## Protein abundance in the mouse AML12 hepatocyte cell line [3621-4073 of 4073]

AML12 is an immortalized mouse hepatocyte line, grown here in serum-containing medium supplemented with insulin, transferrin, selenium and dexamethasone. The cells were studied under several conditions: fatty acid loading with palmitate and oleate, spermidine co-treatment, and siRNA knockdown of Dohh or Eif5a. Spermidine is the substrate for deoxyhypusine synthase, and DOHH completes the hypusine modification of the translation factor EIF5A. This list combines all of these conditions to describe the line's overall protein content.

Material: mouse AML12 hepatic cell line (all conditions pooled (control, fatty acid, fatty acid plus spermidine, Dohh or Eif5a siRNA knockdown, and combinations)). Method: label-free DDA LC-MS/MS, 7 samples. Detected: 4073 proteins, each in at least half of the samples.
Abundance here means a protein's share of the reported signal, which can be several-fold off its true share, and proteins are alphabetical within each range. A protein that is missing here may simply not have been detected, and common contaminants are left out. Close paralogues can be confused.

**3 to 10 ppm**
5730455P16Rik, Protein Njmu-R1
Abhd17b, Alpha/beta hydrolase domain-containing protein 17B
Acad11, Acyl-CoA dehydrogenase family member 11
Acbd5, Acyl-CoA-binding domain-containing protein 5
Acox2, Acyl-coenzyme A oxidase
Adat2, tRNA-specific adenosine deaminase 2
Afap1, Actin filament-associated protein 1
Aftph, Aftiphilin
Akr1b10, Aldo-keto reductase family 1, member B10 (aldose reductase)
Akt1s1, Proline-rich AKT1 substrate 1
Alkbh3, Alpha-ketoglutarate-dependent dioxygenase alkB homolog 3
Angel2, Protein angel homolog 2
Arhgef40, Rho guanine nucleotide exchange factor 40
Arih2, RBR-type E3 ubiquitin transferase
Asf1a, Histone chaperone ASF1A
Atm, Serine-protein kinase ATM
Atpaf2, ATP synthase mitochondrial F1 complex assembly factor 2
Babam1, BRISC and BRCA1-A complex member 1
Bcl7c, B-cell CLL/lymphoma 7 protein family member C
Brd1, Bromodomain-containing protein 1
Brd2, Bromodomain-containing protein 2
Calcoco1, Calcium-binding and coiled-coil domain-containing protein 1
Ccdc127, Coiled-coil domain-containing protein 127
Ccdc9, Coiled-coil domain-containing protein 9
Ccdc93, Coiled-coil domain-containing protein 93
Cd47, Integrin-associated protein
Cdc42bpg, Serine/threonine-protein kinase MRCK gamma
Cdk7, Cell division protein kinase 7
Celf2, CUGBP Elav-like family member 2
Chac2, Putative glutathione-specific gamma-glutamylcyclotransferase 2
Chaf1a, Chromatin assembly factor 1 subunit A
Champ1, Chromosome alignment-maintaining phosphoprotein 1
Chd1, Chromodomain-helicase-DNA-binding protein 1
Chkb, Choline/ethanolamine kinase
Chmp6, Chromatin modifying protein 6
Col12a1, Collagen alpha-1(XII) chain
Coq7, 5-demethoxyubiquinone hydroxylase, mitochondrial
Coq9, Ubiquinone biosynthesis protein COQ9, mitochondrial
Csad, Cysteine sulfinic acid decarboxylase
Csnk1g1, Non-specific serine/threonine protein kinase
Cttnbp2, Cortactin-binding protein 2
Dab2, Disabled homolog 2
Dcaf1, DDB1- and CUL4-associated factor 1
Dcun1d5, DCN1-like protein 5
Dennd4c, DENN domain-containing protein 4C
Deptor, Depdc6-001
Dhx8, RNA helicase
Dido1, Death-inducer obliterator 1
Dnajc1, DnaJ homolog subfamily C member 1
Eef1akmt2, EEF1A lysine methyltransferase 2
Eef2k, Eukaryotic elongation factor 2 kinase
Ehd2, EH domain-containing protein 2
Eif4g3, Eukaryotic translation initiation factor 4 gamma 3
Eipr1, EARP and GARP complex-interacting protein 1
Eogt, EGF domain-specific O-linked N-acetylglucosamine transferase
Eral1, GTPase Era, mitochondrial
Eri3, ERI1 exoribonuclease 3
Exoc6, Exocyst complex component
Exoc6b, Exocyst complex component 6B
Fas, Apo-1 antigen
Fbxl8, F-box/LRR-repeat protein 8
Fez2, Fasciculation and elongation protein zeta-2
Fgd3, FYVE, RhoGEF and PH domain-containing protein 3
Fn3krp, Ketosamine-3-kinase
Frmd4a, FERM domain-containing protein 4A
Gale, UDP-glucose 4-epimerase
Ganc, MFLJ00088 protein
Gfer, FAD-linked sulfhydryl oxidase ALR
Ggact, Gamma-glutamylaminecyclotransferase
Ggps1, Uncharacterized protein
Glmn, Uncharacterized protein
Gm29609, Predicted gene 29609
Gne, Bifunctional UDP-N-acetylglucosamine 2-epimerase/N-acetylmannosamine kinase
Golga1, Golgin subfamily A member 1
Golim4, Golgi integral membrane protein 4
Gpat4, Glycerol-3-phosphate acyltransferase 4
Gphn, Molybdopterin molybdenumtransferase
Gpr107, Uncharacterized protein
Gsdme, Deafness, autosomal dominant 5 (Human)
Gsk3b, Glycogen synthase kinase-3 beta
H2-D1, H-2 class I histocompatibility antigen, D-K alpha chain
Heatr6, HEAT repeat-containing protein 6
Hmbs, Porphobilinogen deaminase
Hsd17b7, 3-keto-steroid reductase
Hyal2, Hyaluronidase-2
Hyi, Putative hydroxypyruvate isomerase
Igsf8, Immunoglobulin superfamily member 8
Itsn1, Intersectin-1
Kat7, Histone acetyltransferase KAT7
Kat8, Histone acetyltransferase
Kif11, Kinesin-like protein KIF11
Kifap3, Kinesin-associated protein 3
Klhdc2, Kelch domain-containing protein 2
Lage3, L antigen family, member 3
Lgals8, Galectin
Lsm14b, Protein LSM14 homolog B
Man2a1, Alpha-mannosidase 2
Map2k6, Protein kinase domain-containing protein
Mapk8, Mitogen-activated protein kinase
Mapk9, Mitogen-activated protein kinase
Mau2, Cohesin loading complex subunit SCC4 homolog
Med20, Mediator of RNA polymerase II transcription subunit 20
Med23, Mediator complex subunit 23
Mgmt, Methylated-DNA--protein-cysteine methyltransferase
Mkrn2, E3 ubiquitin-protein ligase makorin-2
Mme, Neprilysin
Mmgt1, ER membrane protein complex subunit 5
Morc2a, ATPase MORC2A
Mphosph10, U3 small nucleolar ribonucleoprotein protein MPP10
Mvd, Diphosphomevalonate decarboxylase
Myo15b, Myosin XVB
Naa38, N-alpha-acetyltransferase 38, NatC auxiliary subunit
Nadk2, NAD kinase 2, mitochondrial
Ndufaf5, Arginine-hydroxylase NDUFAF5, mitochondrial
Nle1, Notchless protein homolog 1
Nol4l, Nucleolar protein 4-like
Nom1, Nucleolar MIF4G domain-containing protein 1
Nop9, Uncharacterized protein
Nudt14, Uridine diphosphate glucose pyrophosphatase NUDT14
Nudt7, Peroxisomal coenzyme A diphosphatase NUDT7
Nudt8, Mitochondrial coenzyme A diphosphatase NUDT8
Osbpl8, Oxysterol-binding protein-related protein 8
Pacs1, Phosphofurin acidic cluster sorting protein 1
Parg, Poly(ADP-ribose) glycohydrolase
Pbx1, Pre-B-cell leukemia transcription factor 1
Pdf, Peptide deformylase, mitochondrial
Pdpr, Pyruvate dehydrogenase phosphatase regulatory subunit, mitochondrial
Pdrg1, p53 and DNA damage-regulated protein 1
Pigu, Phosphatidylinositol glycan anchor biosynthesis class U protein
Pik3cb, Phosphatidylinositol 4,5-bisphosphate 3-kinase catalytic subunit beta isoform
Pip4p1, Type 1 phosphatidylinositol 4,5-bisphosphate 4-phosphatase
Plxna1, Plexin-A1
Pnkd, Probable thioesterase PNKD
Pofut1, GDP-fucose protein O-fucosyltransferase 1
Pogz, Pogo transposable element with ZNF domain
Polr3c, DNA-directed RNA polymerase III subunit RPC3
Pphln1, Periphilin-1
Ppie, Peptidyl-prolyl cis-trans isomerase E
Ppp2r5c, Serine/threonine-protein phosphatase 2A 56 kDa regulatory subunit gamma isoform
Ppp3r1, Calcineurin subunit B type 1
Ppp4r3b, Serine/threonine-protein phosphatase 4 regulatory subunit 3B
Ppp6r1, SAPS domain family, member 1
Prkd3, Serine/threonine-protein kinase
Prpf39, Pre-mRNA-processing factor 39
Psmb10, Proteasome subunit beta type-10
Ptpn2, Tyrosine-protein phosphatase non-receptor type 2
Q8WUR0, Protein C19orf12 homolog
Rab23, Ras-related protein Rab-23
Rab24, Ras-related protein Rab-24
Rab32, Ras-related protein Rab
Rabgef1, Rab5 GDP/GTP exchange factor
Rabggtb, Geranylgeranyl transferase type-2 subunit beta
Ranbp10, Ran-binding protein 10
Raph1, Ras association (RalGDS/AF-6) and pleckstrin homology domains 1
Rmnd5a, E3 ubiquitin-protein ligase RMND5A
Rps19bp1, Active regulator of SIRT1
Rps6kb2, Ribosomal protein S6 kinase beta-2
Rtkn, Rhotekin
Rufy1, RUN and FYVE domain-containing protein 1
Sardh, Sarcosine dehydrogenase, mitochondrial
Sccpdh, Saccharopine dehydrogenase-like oxidoreductase
Septin4, Septin-4
Sh2b1, SH2B adapter protein 1
Sil1, Nucleotide exchange factor SIL1
Sipa1, MKIAA4074 protein
Slc29a1, Uncharacterized protein
Slc38a2, Sodium-coupled neutral amino acid symporter 2
Slc4a1ap, Solute carrier family 4 (anion exchanger), member 1, adaptor protein
Slc4a7, Anion exchange protein
Slc7a5, Uncharacterized protein
Smpd1, Sphingomyelin phosphodiesterase
Smyd3, Uncharacterized protein
Srbd1, S1 RNA-binding domain-containing protein 1
Stat1, Signal transducer and activator of transcription
Stat6, Signal transducer and transcription activator 6
Stx6, t-SNARE coiled-coil homology domain-containing protein
Surf1, SURF1-like protein
Tapbp, TAP binding protein
Tars3, Threonine--tRNA ligase 2, cytoplasmic
Tbc1d5, TBC1 domain family member 5
Tdrd3, Tudor domain-containing protein 3
Timm29, Mitochondrial import inner membrane translocase subunit Tim29
Timmdc1, Complex I assembly factor TIMMDC1, mitochondrial
Tma16, Translation machinery-associated protein 16
Tmt1b, Thiol S-methyltransferase TMT1B
Tmx1, Thioredoxin-related transmembrane protein 1
Trappc1, Trafficking protein particle complex subunit 1
Trappc12, TPR_REGION domain-containing protein
Trappc2l, Trafficking protein particle complex subunit 2-like protein
Trappc6b, Trafficking protein particle complex subunit 6B
Trim24, Transcription intermediary factor 1-alpha
Trio, Triple functional domain protein
Trip11, Thyroid hormone receptor interactor 11
Ube4a, Ubiquitin conjugation factor E4 A
Ubqln4, Ubiquilin-4
Ufl1, E3 UFM1-protein ligase 1
Upf3b, UPF3 regulator of nonsense transcripts homolog B (yeast)
Urb2, URB2 ribosome biogenesis 2 homolog (S. cerevisiae)
Uri1, Unconventional prefoldin RPB5 interactor
USF1, USF1 protein
Vezf1, Vascular endothelial zinc finger 1
Vps37a, Vacuolar protein sorting-associated protein 37A
Vps52, Vacuolar protein sorting-associated protein 52 homolog
Wbp4, Uncharacterized protein
Wdr70, WD repeat-containing protein 70
Xpnpep3, Xaa-Pro aminopeptidase 3
Ypel5, Protein yippee-like 5
Zfp428, Zinc finger protein 428
Zfp593, C2H2-type domain-containing protein
Zfp729b, AA987161 protein
Zfp788, Zinc finger protein 788

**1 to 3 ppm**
2410002F23Rik, RIKEN cDNA 2410002F23 gene
Aasdhppt, L-aminoadipate-semialdehyde dehydrogenase-phosphopantetheinyl transferase
Abcb10, ATP-binding cassette sub-family B member 10, mitochondrial
Aff4, AF4/FMR2 family member 4
Alg10b, Dol-P-Glc:Glc(2)Man(9)GlcNAc(2)-PP-Dol alpha-1,2-glucosyltransferase
Amacr, Alpha-methylacyl-CoA racemase
Ankhd1, Ankyrin repeat and KH domain-containing 1
Ankzf1, Ankyrin repeat and zinc finger domain-containing protein 1
Apbb2, Amyloid-beta A4 precursor protein-binding family B member 2
Arfgef2, Brefeldin A-inhibited guanine nucleotide-exchange protein 2
Arhgap22, Rho GTPase-activating protein 22
Arhgef11, Rho guanine nucleotide exchange factor (GEF) 11
Arhgef17, Rho guanine nucleotide exchange factor 17
Arid2, AT-rich interactive domain-containing protein 2
Ascc2, Activating signal cointegrator 1 complex subunit 2
Aspscr1, Tether containing UBX domain for GLUT4
Atp11b, Phospholipid-transporting ATPase
B4gat1, Beta-1,4-glucuronyltransferase 1
Bcas3, Breast carcinoma-amplified sequence 3 homolog
Bcl10, CARD domain-containing protein
Bend3, BEN domain-containing protein 3
Bicd2, Protein bicaudal D homolog 2
Bod1l, Biorientation of chromosomes in cell division protein 1-like 1
Ccdc51, Mitochondrial potassium channel
Ccn1, Uncharacterized protein
Ccnd1, Putative cyclin D1b
Ccnl1, Cyclin-L1
Cdk17, Cyclin-dependent kinase 17
Cdk19, Cdc2l6 protein
Chid1, Chitinase domain-containing protein 1
Chmp7, Charged multivesicular body protein 7
Chrac1, Chromatin accessibility complex protein 1
Clasp2, CLIP-associating protein 2
Cnn1, Calponin
Cnp, 2',3'-cyclic-nucleotide 3'-phosphodiesterase
Coro7, Coronin-7
Cradd, Death domain-containing protein CRADD
Ctdspl2, CTD small phosphatase-like protein 2
Cuedc2, CUE domain-containing protein 2
Cyhr1, Cysteine and histidine-rich protein 1
Cyp39a1, Uncharacterized protein
Cyp3a13, Cytochrome P450 3A13
Dcaf7, DDB1- and CUL4-associated factor 7
Dctn5, Uncharacterized protein
Ddrgk1, DDRGK domain-containing protein 1
Ddx10, Probable ATP-dependent RNA helicase DDX10
Ddx50, RNA helicase
Ddx51, ATP-dependent RNA helicase DDX51
Dhps, Deoxyhypusine synthase
Dip2b, Disco-interacting protein 2 homolog B
Dnajc19, Mitochondrial import inner membrane translocase subunit TIM14
Dst, Dystonin
Dynlt3, Dynein light chain Tctex-type 3
Ecd, Uncharacterized protein
Edc3, Enhancer of mRNA-decapping protein 3
Enah, Protein enabled homolog
Ep400, E1A-binding protein p400
Ercc2, General transcription and DNA repair factor IIH helicase subunit XPD
Ercc3, General transcription and DNA repair factor IIH helicase/translocase subunit XPB
Evi5, Ecotropic viral integration site 5 protein
Exog, Nuclease EXOG, mitochondrial
Fancd2, Uncharacterized protein
Fanci, Fanconi anemia group I protein homolog
Fars2, Phenylalanine--tRNA ligase, mitochondrial
Fbxl20, F-box/LRR-repeat protein 20
Fbxo30, F-box only protein 30
Fiz1, MFLJ00416 protein
Fkbp15, FK506-binding protein 15
Fryl, FRY-like transcription coactivator
Galnt10, Polypeptide N-acetylgalactosaminyltransferase
Galnt3, Polypeptide N-acetylgalactosaminyltransferase 3
Gcfc2, Intron Large complex component GCFC2
Gdpgp1, GDP-D-glucose phosphorylase 1
Gins3, DNA replication complex GINS protein PSF3
Gm20503, Guanine nucleotide-binding protein subunit gamma
Gnai1, Guanine nucleotide-binding protein G(i) subunit alpha-1
Golga5, Golgin subfamily A member 5
Golgb1, Golgb1 protein
Heatr5a, HEAT repeat-containing protein 5A
Ifi204, Interferon-activable protein 204
Irs2, Insulin receptor substrate 2
Isca2, Iron-sulfur cluster assembly 2 homolog, mitochondrial
Kbtbd2, MKIAA1489 protein
Kdm3b, Lysine-specific demethylase 3B
Kdm5c, Lysine-specific demethylase 5C
Kif13b, Kinesin family member 13B
Kif23, Kinesin-like protein KIF23
Kifc3, Kinesin-like protein KIFC3
Kin, DNA/RNA-binding protein KIN17
Kntc1, Kinetochore-associated protein 1
Kri1, Protein KRI1 homolog
Lpgat1, PlsC domain-containing protein
Lrrc57, Uncharacterized protein
Lss, Lanosterol synthase
Ltn1, E3 ubiquitin-protein ligase listerin
Magi3, Membrane-associated guanylate kinase inverted 3
Man1a, alpha-1,2-Mannosidase
Mdn1, Midasin
Med1, Mediator of RNA polymerase II transcription subunit 1
Med15, Mediator of RNA polymerase II transcription subunit 15
Med16, Mediator of RNA polymerase II transcription subunit 16
Med24, Mediator complex subunit 24
Mettl1, tRNA (guanine-N(7)-)-methyltransferase
Mid1ip1, Mid1ip1 protein
mKIAA1021, Phospholipid-transporting ATPase
Mlycd, Malonyl-CoA decarboxylase, mitochondrial
Mpp7, MAGUK p55 subfamily member 7
Mrpl2, Large ribosomal subunit protein uL2m
Mrps14, Small ribosomal subunit protein uS14m
Mtg1, Mitochondrial ribosome-associated GTPase 1
Mthfsl, 5-formyltetrahydrofolate cyclo-ligase
Mylk, Myosin light chain kinase, smooth muscle
Myo7a, Unconventional myosin-VIIa
Nanp, N-acylneuraminate-9-phosphatase
Natd1, Protein NATD1
Ncbp3, Nuclear cap-binding protein subunit 3
Ncor1, Nuclear receptor corepressor 1
ND4, NADH-ubiquinone oxidoreductase chain 4
ND5, NADH-ubiquinone oxidoreductase chain 5
Nek6, Serine/threonine-protein kinase Nek6
Nelfe, Negative elongation factor E
Nfic, Nuclear factor 1
Nfxl1, Nuclear transcription factor, X-box-binding-like 1
Nhsl3, NHS-like protein 3
Nid1, Nidogen-1
Nmd3, 60S ribosomal export protein NMD3
Nol7, U3 small nucleolar RNA-associated protein NOL7
Npc1, NPC intracellular cholesterol transporter 1
Nrm, Nurim
Nup210, Nuclear pore membrane glycoprotein 210
Os9, Protein OS-9
Osbpl10, Oxysterol-binding protein-related protein 10
Pafah2, Platelet-activating factor acetylhydrolase
Pdk3, Protein-serine/threonine kinase
Phc2, Polyhomeotic-like 2 (Drosophila)
Pik3r1, Phosphatidylinositol 3-kinase regulatory subunit alpha
Pip4k2b, Uncharacterized protein
Plxnb1, Plexin B1
Pmvk, Phosphomevalonate kinase
Polr3a, DNA-directed RNA polymerase subunit
Polr3e, Uncharacterized protein
Polrmt, DNA-directed RNA polymerase
Ppp1r21, Protein phosphatase 1 regulatory subunit 21
Prodh, Proline dehydrogenase 1, mitochondrial
Prrc2b, Protein PRRC2B
Ptgfrn, Prostaglandin F2 receptor negative regulator
Ptrh1, Uncharacterized protein
Pus10, tRNA pseudouridine synthase Pus10
Q8VE95, UPF0598 protein C8orf82 homolog
Qsox2, Sulfhydryl oxidase 2
R3hcc1, R3H and coiled-coil domain-containing protein 1
Rab27b, Ras-related protein Rab-27B
Rab3ip, Rab-3A-interacting protein
Rabepk, Rab9 effector protein with kelch motifs
Ralgapb, B230339M05Rik protein
Ranbp9, Ran-binding protein 9
Rb1cc1, RB1-inducible coiled-coil 1
Rbm19, Probable RNA-binding protein 19
Rbm28, RNA-binding protein 28
Rbm45, RNA-binding protein 45
Rchy1, Ring finger and CHY zinc finger domain containing 1
Rdh11, Retinol dehydrogenase 11
Rpia, Ribose-5-phosphate isomerase
Rpp38, Ribonuclease P protein subunit p38
Rptor, Regulatory-associated protein of mTOR
Rrp1b, Ribosomal RNA processing protein 1 homolog B
Rtf2, Replication termination factor 2
Runx2, Runt-related transcription factor 2
Samd4a, Protein Smaug homolog 1
Sap30, Histone deacetylase complex subunit SAP30
Sarg, Specifically androgen-regulated gene protein
Sbf1, Myotubularin-related protein 5
Sbno1, Protein strawberry notch homolog 1
Serpine2, Glia-derived nexin
Sgf29, SAGA-associated factor 29
Sh2d4a, SH2 domain-containing protein 4A
Shq1, Protein SHQ1 homolog
Shroom1, Protein Shroom1
Shroom2, Protein Shroom2
Sik3, Serine/threonine-protein kinase SIK3
Slc25a51, Mitochondrial nicotinamide adenine dinucleotide transporter SLC25A51
Slc27a4, Long-chain fatty acid transport protein 4
Smg8, Nonsense-mediated mRNA decay factor SMG8
Sntb2, Beta-2-syntrophin
Snx17, Sorting nexin-17
Sorbs2, Sorbin and SH3 domain-containing protein 2
Taf6l, TAF6-like RNA polymerase II p300/CBP-associated factor-associated factor 65 kDa subunit 6L
Tbce, Tubulin-specific chaperone E
Tead3, Tead3 protein
Thada, tRNA (32-2'-O)-methyltransferase regulator THADA
Thap11, THAP domain-containing protein 11
Them4, Acyl-coenzyme A thioesterase THEM4
Tk1, Thymidine kinase
Tmed1, Transmembrane emp24 domain-containing protein 1
Tmed3, Transmembrane emp24 domain-containing protein 3
Tmem168, Transmembrane protein 168
Tmem209, Transmembrane protein 209
Tmf1, TATA element modulatory factor
Tom1, Target of Myb protein 1
Tom1l1, TOM1-like protein 1
Tor1b, Torsin-1B
Traf2, TNF receptor-associated factor 2
Traf4, TNF receptor-associated factor 4
Trappc6a, Trafficking protein particle complex subunit 6A
Trim56, E3 ubiquitin-protein ligase TRIM56
Triobp, TRIO and F-actin-binding protein
Trip4, ASCH domain-containing protein
Ttc21b, Tetratricopeptide repeat protein 21B
Ttc5, Tetratricopeptide repeat protein 5
Tubgcp4, Gamma-tubulin complex component
Tulp3, Tubby-related protein 3
Ubr2, E3 ubiquitin-protein ligase
Ulk1, Serine/threonine-protein kinase
Urm1, Ubiquitin-related modifier 1
Usp24, Ubiquitinyl hydrolase 1
Utp25, U3 small nucleolar RNA-associated protein 25 homolog
Vars2, Valine--tRNA ligase, mitochondrial
Vipas39, Spermatogenesis-defective protein 39 homolog
Vps13a, Intermembrane lipid transfer protein VPS13A
Vps33b, Vacuolar protein sorting-associated protein 33B
Wdr45b, WD repeat domain phosphoinositide-interacting protein 3
Wdr73, Integrator complex assembly factor WDR73
Wdr81, WD repeat-containing protein 81
Xpc, DNA repair protein complementing XP-C cells homolog
Ythdc2, 3'-5' RNA helicase YTHDC2
Zbtb7a, Zbtb7a protein
Zc3h13, Zinc finger CCCH domain-containing protein 13
Zfp444, Zinc finger protein 444
Zfp871, MKIAA3006 protein
Znf512, Zinc finger protein 512
Zzef1, Zinc finger ZZ-type and EF-hand domain-containing protein 1

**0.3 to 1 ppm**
2210016L21Rik, Protein CUSTOS
Ankrd13a, ANK_REP_REGION domain-containing protein
Cant1, Soluble calcium-activated nucleotidase 1
Elmod2, ELMO domain-containing protein 2
Gm14305, Novel KRAB box and zinc finger, C2H2 type domain containing protein
Ifrd2, Interferon-related developmental regulator 2
Kdm4a, Lysine-specific demethylase 4A
Map6, Microtubule-associated protein 6
Naa16, N-alpha-acetyltransferase 16, NatA auxiliary subunit
Rigi, Antiviral innate immune response receptor RIG-I
Syngap1, Ras/Rap GTPase-activating protein SynGAP